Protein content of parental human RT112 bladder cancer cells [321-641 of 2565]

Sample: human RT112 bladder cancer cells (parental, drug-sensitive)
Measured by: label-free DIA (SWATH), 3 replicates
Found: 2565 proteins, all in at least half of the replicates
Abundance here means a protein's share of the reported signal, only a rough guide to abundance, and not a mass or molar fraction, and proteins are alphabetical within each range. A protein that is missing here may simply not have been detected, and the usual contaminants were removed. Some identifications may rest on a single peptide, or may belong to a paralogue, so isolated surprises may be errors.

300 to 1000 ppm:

| gene | accession | name |
| --- | --- | --- |
| AAMP | Q13685 | Angio-associated migratory cell protein |
| ABLIM1 | O14639 | Actin-binding LIM protein 1 |
| ACAT2 | Q9BWD1 | Acetyl-CoA acetyltransferase, cytosolic |
| ACOT7 | O00154 | Cytosolic acyl coenzyme A thioester hydrolase |
| ACTBL2 | Q562R1 | Beta-actin-like protein 2 |
| ACTR2 | P61160 | Actin-related protein 2 |
| ADH5 | P11766 | Alcohol dehydrogenase class-3 |
| AHSA1 | O95433 | Activator of 90 kDa heat shock protein ATPase homolog 1 |
| AIMP2 | Q13155 | Aminoacyl tRNA synthase complex-interacting multifunctional protein 2 |
| AKR1B1 | P15121 | Aldo-keto reductase family 1 member B1 |
| ALDH1A3 | P47895 | Retinaldehyde dehydrogenase 3 |
| ALDH3A1 | P30838 | Aldehyde dehydrogenase, dimeric NADP-preferring |
| ANP32E | Q9BTT0 | Acidic leucine-rich nuclear phosphoprotein 32 family member E |
| ANXA4 | P09525 | Annexin A4 |
| ANXA7 | P20073 | Annexin A7 |
| AP1B1 | Q10567 | AP-1 complex subunit beta-1 |
| AP1S1 | P61966 | AP-1 complex subunit sigma-1A |
| ARPC1A | Q92747 | Actin-related protein 2/3 complex subunit 1A |
| ARPC1B | O15143 | Actin-related protein 2/3 complex subunit 1B |
| ARPC2 | O15144 | Actin-related protein 2/3 complex subunit 2 |
| ARPC5L | Q9BPX5 | Actin-related protein 2/3 complex subunit 5-like protein |
| ASCC2 | Q9H1I8 | Activating signal cointegrator 1 complex subunit 2 |
| ATIC | P31939 | Bifunctional purine biosynthesis protein ATIC |
| ATP6V1G1 | O75348 | V-type proton ATPase subunit G 1 |
| BCCIP | Q9P287 | BRCA2 and CDKN1A-interacting protein |
| BLVRA | P53004 | Biliverdin reductase A |
| BRK1 | Q8WUW1 | Protein BRICK1 |
| C1orf122 | Q6ZSJ8 | Uncharacterized protein C1orf122 |
| CACYBP | Q9HB71 | Calcyclin-binding protein |
| CALR | P27797 | Calreticulin |
| CAPS | Q13938 | Calcyphosin |
| CAPZA2 | P47755 | F-actin-capping protein subunit alpha-2 |
| CAPZB | P47756 | F-actin-capping protein subunit beta |
| CBX3 | Q13185 | Chromobox protein homolog 3 |
| CCDC124 | Q96CT7 | Coiled-coil domain-containing protein 124 |
| CCDC43 | Q96MW1 | Coiled-coil domain-containing protein 43 |
| CCS | O14618 | Copper chaperone for superoxide dismutase |
| CCT2 | P78371 | T-complex protein 1 subunit beta |
| CCT5 | P48643 | T-complex protein 1 subunit epsilon |
| CCT7 | Q99832 | T-complex protein 1 subunit eta |
| CD44 | P16070 | CD44 antigen |
| CD9 | P21926 | CD9 antigen |
| CDA | P32320 | Cytidine deaminase |
| CDC73 | Q6P1J9 | Parafibromin |
| CDV3 | Q9UKY7 | Protein CDV3 homolog |
| CHMP4A | Q9BY43 | Charged multivesicular body protein 4a |
| CIAPIN1 | Q6FI81 | Anamorsin |
| CIRBP | Q14011 | Cold-inducible RNA-binding protein |
| CIT | O14578 | Citron Rho-interacting kinase |
| COPB2 | P35606 | Coatomer subunit beta' |
| COPS6 | Q7L5N1 | COP9 signalosome complex subunit 6 |
| COPS7A | Q9UBW8 | COP9 signalosome complex subunit 7a |
| COPZ1 | P61923 | Coatomer subunit zeta-1 |
| CPA3 | P15088 | Mast cell carboxypeptidase A |
| CPNE3 | O75131 | Copine-3 |
| CPPED1 | Q9BRF8 | Serine/threonine-protein phosphatase CPPED1 |
| CPSF7 | Q8N684 | Cleavage and polyadenylation specificity factor subunit 7 |
| CSTF2 | P33240 | Cleavage stimulation factor subunit 2 |
| CUL2 | Q13617 | Cullin-2 |
| CUTA | O60888 | Protein CutA |
| CZIB | Q9NWV4 | CXXC motif containing zinc binding protein |
| DANCR | P0C864 | Putative uncharacterized protein DANCR |
| DBR1 | Q9UK59 | Lariat debranching enzyme |
| DCTN3 | O75935 | Dynactin subunit 3 |
| DDB1 | Q16531 | DNA damage-binding protein 1 |
| DDX17 | Q92841 | Probable ATP-dependent RNA helicase DDX17 |
| DDX27 | Q96GQ7 | Probable ATP-dependent RNA helicase DDX27 |
| DDX39B | Q13838 | Spliceosome RNA helicase DDX39B |
| DDX46 | Q7L014 | Probable ATP-dependent RNA helicase DDX46 |
| DHX15 | O43143 | ATP-dependent RNA helicase DHX15 |
| DNAJA2 | O60884 | DnaJ homolog subfamily A member 2 |
| DNAJB11 | Q9UBS4 | DnaJ homolog subfamily B member 11 |
| DNAJC3 | Q13217 | DnaJ homolog subfamily C member 3 |
| DNM1L | O00429 | Dynamin-1-like protein |
| DNTTIP2 | Q5QJE6 | Deoxynucleotidyltransferase terminal-interacting protein 2 |
| DPP7 | Q9UHL4 | Dipeptidyl peptidase 2 |
| DRG1 | Q9Y295 | Developmentally-regulated GTP-binding protein 1 |
| DTD1 | Q8TEA8 | D-aminoacyl-tRNA deacylase 1 |
| DTYMK | P23919 | Thymidylate kinase |
| DYNLRB1 | Q9NP97 | Dynein light chain roadblock-type 1 |
| EEA1 | Q15075 | Early endosome antigen 1 |
| EEF1A2 | Q05639 | Elongation factor 1-alpha 2 |
| EIF1 | P41567 | Eukaryotic translation initiation factor 1 |
| EIF2S1 | P05198 | Eukaryotic translation initiation factor 2 subunit 1 |
| EIF3B | P55884 | Eukaryotic translation initiation factor 3 subunit B |
| EIF3D | O15371 | Eukaryotic translation initiation factor 3 subunit D |
| EIF3E | P60228 | Eukaryotic translation initiation factor 3 subunit E |
| EIF4A1 | P60842 | Eukaryotic initiation factor 4A-I |
| EIF4B | P23588 | Eukaryotic translation initiation factor 4B |
| EIF5 | P55010 | Eukaryotic translation initiation factor 5 |
| EIF5A | P63241 | Eukaryotic translation initiation factor 5A-1 |
| EMC2 | Q15006 | ER membrane protein complex subunit 2 |
| ERP29 | P30040 | Endoplasmic reticulum resident protein 29 |
| EXOSC6 | Q5RKV6 | Exosome complex component MTR3 |
| EXOSC8 | Q96B26 | Exosome complex component RRP43 |
| FABP5 | Q01469 | Fatty acid-binding protein 5 |
| FAM169A | Q9Y6X4 | Soluble lamin-associated protein of 75 kDa |
| FARSB | Q9NSD9 | Phenylalanine--tRNA ligase beta subunit |
| FBL | P22087 | rRNA 2'-O-methyltransferase fibrillarin |
| FEN1 | P39748 | Flap endonuclease 1 |
| FKBP3 | Q00688 | Peptidyl-prolyl cis-trans isomerase FKBP3 |
| FUBP3 | Q96I24 | Far upstream element-binding protein 3 |
| G3BP1 | Q13283 | Ras GTPase-activating protein-binding protein 1 |
| G6PD | P11413 | Glucose-6-phosphate 1-dehydrogenase |
| GALNT2 | Q10471 | Polypeptide N-acetylgalactosaminyltransferase 2 |
| GANAB | Q14697 | Neutral alpha-glucosidase AB |
| GCLM | P48507 | Glutamate--cysteine ligase regulatory subunit |
| GDI2 | P50395 | Rab GDP dissociation inhibitor beta |
| GLO1 | Q04760 | Lactoylglutathione lyase |
| GLOD4 | Q9HC38 | Glyoxalase domain-containing protein 4 |
| GNPNAT1 | Q96EK6 | Glucosamine 6-phosphate N-acetyltransferase |
| GORASP2 | Q9H8Y8 | Golgi reassembly-stacking protein 2 |
| GRB2 | P62993 | Growth factor receptor-bound protein 2 |
| GTF2F1 | P35269 | General transcription factor IIF subunit 1 |
| GTPBP4 | Q9BZE4 | GTP-binding protein 4 |
| HARS1 | P12081 | Histidine--tRNA ligase, cytoplasmic |
| HAT1 | O14929 | Histone acetyltransferase type B catalytic subunit |
| HCFC1 | P51610 | Host cell factor 1 |
| HMGB3 | O15347 | High mobility group protein B3 |
| HNRNPA1 | P09651 | Heterogeneous nuclear ribonucleoprotein A1 |
| HNRNPA2B1 | P22626 | Heterogeneous nuclear ribonucleoproteins A2/B1 |
| HNRNPD | Q14103 | Heterogeneous nuclear ribonucleoprotein D0 |
| HNRNPDL | O14979 | Heterogeneous nuclear ribonucleoprotein D-like |
| HNRNPH3 | P31942 | Heterogeneous nuclear ribonucleoprotein H3 |
| HNRNPUL2 | Q1KMD3 | Heterogeneous nuclear ribonucleoprotein U-like protein 2 |
| HSPA5 | P11021 | Endoplasmic reticulum chaperone BiP |
| HSPA8 | P11142 | Heat shock cognate 71 kDa protein |
| HSPA9 | P38646 | Stress-70 protein, mitochondrial |
| HYOU1 | Q9Y4L1 | Hypoxia up-regulated protein 1 |
| IDE | P14735 | Insulin-degrading enzyme |
| IDH1 | O75874 | Isocitrate dehydrogenase [NADP] cytoplasmic |
| IVL | P07476 | Involucrin |
| JMJD7 | P0C870 | Bifunctional peptidase and (3S)-lysyl hydroxylase JMJD7 |
| KPNA6 | O60684 | Importin subunit alpha-7 |
| LAMTOR5 | O43504 | Ragulator complex protein LAMTOR5 |
| LANCL1 | O43813 | Glutathione S-transferase LANCL1 |
| LAP3 | P28838 | Cytosol aminopeptidase |
| LASP1 | Q14847 | LIM and SH3 domain protein 1 |
| LDHA | P00338 | L-lactate dehydrogenase A chain |
| LGALS3 | P17931 | Galectin-3 |
| LIN7C | Q9NUP9 | Protein lin-7 homolog C |
| LMNB1 | P20700 | Lamin-B1 |
| LRG1 | P02750 | Leucine-rich alpha-2-glycoprotein |
| LSM6 | P62312 | U6 snRNA-associated Sm-like protein LSm6 |
| LTA4H | P09960 | Leukotriene A-4 hydrolase |
| LUC7L3 | O95232 | Luc7-like protein 3 |
| MAP1B | P46821 | Microtubule-associated protein 1B |
| MAPK1IP1L | Q8NDC0 | MAPK-interacting and spindle-stabilizing protein-like |
| MAT2B | Q9NZL9 | Methionine adenosyltransferase 2 subunit beta |
| MBNL1 | Q9NR56 | Muscleblind-like protein 1 |
| MCM5 | P33992 | DNA replication licensing factor MCM5 |
| MDH2 | P40926 | Malate dehydrogenase, mitochondrial |
| MRFAP1 | Q9Y605 | MORF4 family-associated protein 1 |
| MTHFD1 | P11586 | C-1-tetrahydrofolate synthase, cytoplasmic |
| MYH9 | P35579 | Myosin-9 |
| NAA10 | P41227 | N-alpha-acetyltransferase 10 |
| NANS | Q9NR45 | N-acetylneuraminate-9-phosphate synthase |
| NCAPD2 | Q15021 | Condensin complex subunit 1 |
| NCL | P19338 | Nucleolin |
| NEDD8 | Q15843 | Ubiquitin-like protein NEDD8 |
| NENF | Q9UMX5 | Neudesin |
| NHERF1 | O14745 | Na(+)/H(+) exchange regulatory cofactor NHE-RF1 |
| NOLC1 | Q14978 | Nucleolar and coiled-body phosphoprotein 1 |
| NONO | Q15233 | Non-POU domain-containing octamer-binding protein |
| NPEPPS | P55786 | Puromycin-sensitive aminopeptidase |
| NR2C2AP | Q86WQ0 | Nuclear receptor 2C2-associated protein |
| NSA2 | O95478 | Ribosome biogenesis protein NSA2 homolog |
| NUDC | Q9Y266 | Nuclear migration protein nudC |
| NUDT21 | O43809 | Cleavage and polyadenylation specificity factor subunit 5 |
| NUP43 | Q8NFH3 | Nucleoporin Nup43 |
| OAT | P04181 | Ornithine aminotransferase, mitochondrial |
| P2RX1 | P51575 | P2X purinoceptor 1 |
| P4HA1 | P13674 | Prolyl 4-hydroxylase subunit alpha-1 |
| P4HB | P07237 | Protein disulfide-isomerase |
| PABPC4 | Q13310 | Polyadenylate-binding protein 4 |
| PACS1 | Q6VY07 | Phosphofurin acidic cluster sorting protein 1 |
| PACSIN2 | Q9UNF0 | Protein kinase C and casein kinase substrate in neurons protein 2 |
| PACSIN3 | Q9UKS6 | Protein kinase C and casein kinase substrate in neurons protein 3 |
| PCBP2 | Q15366 | Poly(rC)-binding protein 2 |
| PDAP1 | Q13442 | 28 kDa heat- and acid-stable phosphoprotein |
| PDCD10 | Q9BUL8 | Programmed cell death protein 10 |
| PDCD5 | O14737 | Programmed cell death protein 5 |
| PDCD6 | O75340 | Programmed cell death protein 6 |
| PDXDC1 | Q6P996 | Pyridoxal-dependent decarboxylase domain-containing protein 1 |
| PDXK | O00764 | Pyridoxal kinase |
| PFDN4 | Q9NQP4 | Prefoldin subunit 4 |
| PFDN5 | Q99471 | Prefoldin subunit 5 |
| PHB2 | Q99623 | Prohibitin-2 |
| PHGDH | O43175 | D-3-phosphoglycerate dehydrogenase |
| PLEC | Q15149 | Plectin |
| PNN | Q9H307 | Pinin |
| PNP | P00491 | Purine nucleoside phosphorylase |
| POLR1G | O15446 | DNA-directed RNA polymerase I subunit RPA34 |
| PPAN | Q9NQ55 | Suppressor of SWI4 1 homolog |
| PPIB | P23284 | Peptidyl-prolyl cis-trans isomerase B |
| PPIF | P30405 | Peptidyl-prolyl cis-trans isomerase F, mitochondrial |
| PPIL1 | Q9Y3C6 | Peptidyl-prolyl cis-trans isomerase-like 1 |
| PPP1CC | P36873 | Serine/threonine-protein phosphatase PP1-gamma catalytic subunit |
| PPP3CA | Q08209 | Protein phosphatase 3 catalytic subunit alpha |
| PRDX3 | P30048 | Thioredoxin-dependent peroxide reductase, mitochondrial |
| PRDX4 | Q13162 | Peroxiredoxin-4 |
| PRDX6 | P30041 | Peroxiredoxin-6 |
| PRPF19 | Q9UMS4 | Pre-mRNA-processing factor 19 |
| PRPSAP2 | O60256 | Phosphoribosyl pyrophosphate synthase-associated protein 2 |
| PSMA6 | P60900 | Proteasome subunit alpha type-6 |
| PSMB5 | P28074 | Proteasome subunit beta type-5 |
| PSMD1 | Q99460 | 26S proteasome non-ATPase regulatory subunit 1 |
| PSMD14 | O00487 | 26S proteasome non-ATPase regulatory subunit 14 |
| PSMD4 | P55036 | 26S proteasome non-ATPase regulatory subunit 4 |
| PSME1 | Q06323 | Proteasome activator complex subunit 1 |
| PSMF1 | Q92530 | Proteasome inhibitor PI31 subunit |
| PUF60 | Q9UHX1 | Poly(U)-binding-splicing factor PUF60 |
| PYCR3 | Q53H96 | Pyrroline-5-carboxylate reductase 3 |
| QTRT1 | Q9BXR0 | Queuine tRNA-ribosyltransferase catalytic subunit 1 |
| RAB31 | Q13636 | Ras-related protein Rab-31 |
| RAB6A | P20340 | Ras-related protein Rab-6A |
| RALY | Q9UKM9 | RNA-binding protein Raly |
| RARS1 | P54136 | Arginine--tRNA ligase, cytoplasmic |
| RBM12 | Q9NTZ6 | RNA-binding protein 12 |
| RBMS1 | P29558 | RNA-binding motif, single-stranded-interacting protein 1 |
| RCC2 | Q9P258 | Protein RCC2 |
| RFC4 | P35249 | Replication factor C subunit 4 |
| RHOC | P08134 | Rho-related GTP-binding protein RhoC |
| RNF114 | Q9Y508 | E3 ubiquitin-protein ligase RNF114 |
| RNH1 | P13489 | Ribonuclease inhibitor |
| RPA1 | P27694 | Replication protein A 70 kDa DNA-binding subunit |
| RPL10A | P62906 | Large ribosomal subunit protein uL1 |
| RPL23A | P62750 | Large ribosomal subunit protein uL23 |
| RPL27 | P61353 | Large ribosomal subunit protein eL27 |
| RPL28 | P46779 | Large ribosomal subunit protein eL28 |
| RPL32 | P62910 | Large ribosomal subunit protein eL32 |
| RPL35 | P42766 | Large ribosomal subunit protein uL29 |
| RPL7 | P18124 | Large ribosomal subunit protein uL30 |
| RPL9 | P32969 | Large ribosomal subunit protein uL6 |
| RPLP1 | P05386 | Large ribosomal subunit protein P1 |
| RPRD1B | Q9NQG5 | Regulation of nuclear pre-mRNA domain-containing protein 1B |
| RPS11 | P62280 | Small ribosomal subunit protein uS17 |
| RPS13 | P62277 | Small ribosomal subunit protein uS15 |
| RPS16 | P62249 | Small ribosomal subunit protein uS9 |
| RPS17 | P08708 | Small ribosomal subunit protein eS17 |
| RPS19 | P39019 | Small ribosomal subunit protein eS19 |
| RPS24 | P62847 | Small ribosomal subunit protein eS24 |
| RPS27 | P42677 | Small ribosomal subunit protein eS27 |
| RPS27A | P62979 | Ubiquitin-ribosomal protein eS31 fusion protein |
| RPS5 | P46782 | Small ribosomal subunit protein uS7 |
| RPS6 | P62753 | Small ribosomal subunit protein eS6 |
| S100A14 | Q9HCY8 | Protein S100-A14 |
| S100A6 | P06703 | Protein S100-A6 |
| SAFB | Q15424 | Scaffold attachment factor B1 |
| SAP30BP | Q9UHR5 | SAP30-binding protein |
| SAR1A | Q9NR31 | Small COPII coat GTPase SAR1A |
| SBDS | Q9Y3A5 | Ribosome maturation protein SBDS |
| SEPTIN2 | Q15019 | Septin-2 |
| SERBP1 | Q8NC51 | SERPINE1 mRNA-binding protein 1 |
| SERPINB5 | P36952 | Serpin B5 |
| SF3B2 | Q13435 | Splicing factor 3B subunit 2 |
| SF3B3 | Q15393 | Splicing factor 3B subunit 3 |
| SHMT1 | P34896 | Serine hydroxymethyltransferase, cytosolic |
| SLC2A1 | P11166 | Solute carrier family 2, facilitated glucose transporter member 1 |
| SMARCB1 | Q12824 | SWI/SNF-related matrix-associated actin-dependent regulator of chromatin subfamily B member 1 |
| SNAP29 | O95721 | Synaptosomal-associated protein 29 |
| SND1 | Q7KZF4 | Staphylococcal nuclease domain-containing protein 1 |
| SNRPA1 | P09661 | U2 small nuclear ribonucleoprotein A' |
| SNRPD3 | P62318 | Small nuclear ribonucleoprotein Sm D3 |
| SNU13 | P55769 | NHP2-like protein 1 |
| SNX3 | O60493 | Sorting nexin-3 |
| SON | P18583 | Protein SON |
| SRM | P19623 | Spermidine synthase |
| SRSF1 | Q07955 | Serine/arginine-rich splicing factor 1 |
| SRSF11 | Q05519 | Serine/arginine-rich splicing factor 11 |
| SRSF3 | P84103 | Serine/arginine-rich splicing factor 3 |
| SRSF7 | Q16629 | Serine/arginine-rich splicing factor 7 |
| STAMBP | O95630 | STAM-binding protein |
| STARD10 | Q9Y365 | START domain-containing protein 10 |
| STAU1 | O95793 | Double-stranded RNA-binding protein Staufen homolog 1 |
| SUCLG1 | P53597 | Succinate--CoA ligase [ADP/GDP-forming] subunit alpha, mitochondrial |
| SUGT1 | Q9Y2Z0 | Protein SGT1 homolog |
| SYNCRIP | O60506 | Heterogeneous nuclear ribonucleoprotein Q |
| SYPL1 | Q16563 | Synaptophysin-like protein 1 |
| TALDO1 | P37837 | Transaldolase |
| TARDBP | Q13148 | TAR DNA-binding protein 43 |
| TAX1BP3 | O14907 | Tax1-binding protein 3 |
| TBCB | Q99426 | Tubulin-folding cofactor B |
| TCERG1 | O14776 | Transcription elongation regulator 1 |
| THRAP3 | Q9Y2W1 | Thyroid hormone receptor-associated protein 3 |
| THY1 | P04216 | Thy-1 membrane glycoprotein |
| TIMM13 | Q9Y5L4 | Mitochondrial import inner membrane translocase subunit Tim13 |
| TIMM8A | O60220 | Mitochondrial import inner membrane translocase subunit Tim8 A |
| TIMM8B | Q9Y5J9 | Mitochondrial import inner membrane translocase subunit Tim8 B |
| TIPRL | O75663 | TIP41-like protein |
| TM9SF2 | Q99805 | Transmembrane 9 superfamily member 2 |
| TMPO | P42166 | Lamina-associated polypeptide 2, isoform alpha |
| TOMM34 | Q15785 | Mitochondrial import receptor subunit TOM34 |
| TPD52 | P55327 | Tumor protein D52 |
| TPM4 | P67936 | Tropomyosin alpha-4 chain |
| TRIM28 | Q13263 | Transcription intermediary factor 1-beta |
| TRMT61A | Q96FX7 | tRNA (adenine(58)-N(1))-methyltransferase catalytic subunit TRMT61A |
| TUBB2B | Q9BVA1 | Tubulin beta-2B chain |
| TUFM | P49411 | Elongation factor Tu, mitochondrial |
| TXNRD1 | Q16881 | Thioredoxin reductase 1, cytoplasmic |
| UBA1 | P22314 | Ubiquitin-like modifier-activating enzyme 1 |
| UBE2C | O00762 | Ubiquitin-conjugating enzyme E2 C |
| UBE2K | P61086 | Ubiquitin-conjugating enzyme E2 K |
| UBE2L3 | P68036 | Ubiquitin-conjugating enzyme E2 L3 |
| UBE2M | P61081 | NEDD8-conjugating enzyme Ubc12 |
| UBE2T | Q9NPD8 | Ubiquitin-conjugating enzyme E2 T |
| UCHL1 | P09936 | Ubiquitin carboxyl-terminal hydrolase isozyme L1 |
| UPF1 | Q92900 | Regulator of nonsense transcripts 1 |
| USP10 | Q14694 | Ubiquitin carboxyl-terminal hydrolase 10 |
| USP7 | Q93009 | Ubiquitin carboxyl-terminal hydrolase 7 |
| UTP18 | Q9Y5J1 | U3 small nucleolar RNA-associated protein 18 homolog |
| VARS1 | P26640 | Valine--tRNA ligase |
| VCL | P18206 | Vinculin |
| WDR77 | Q9BQA1 | Methylosome protein WDR77 |
| XRCC6 | P12956 | X-ray repair cross-complementing protein 6 |
| YARS1 | P54577 | Tyrosine--tRNA ligase, cytoplasmic |
| YBX1 | P67809 | Y-box-binding protein 1 |
| YTHDF3 | Q7Z739 | YTH domain-containing family protein 3 |
| YWHAE | P62258 | 14-3-3 protein epsilon |
| ZC3H15 | Q8WU90 | Zinc finger CCCH domain-containing protein 15 |
| ZW10 | O43264 | Centromere/kinetochore protein zw10 homolog |